Title: aglE Alpha-glucosides-binding periplasmic protein aglE, Rhizobium favelukesii

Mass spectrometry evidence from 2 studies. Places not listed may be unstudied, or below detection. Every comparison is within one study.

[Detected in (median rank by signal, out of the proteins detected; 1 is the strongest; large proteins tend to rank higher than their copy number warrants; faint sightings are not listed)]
  cultured cells — #11 of 3300 (1 study)

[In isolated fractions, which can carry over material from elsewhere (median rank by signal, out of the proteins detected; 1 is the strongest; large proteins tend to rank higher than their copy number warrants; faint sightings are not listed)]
  cultured cells, culture medium — #5 of 1000 (1 study)
  cultured cells, cytosol — #9 of 1800 (1 study)
  cultured cells, membranes — #610 of 2800 (1 study)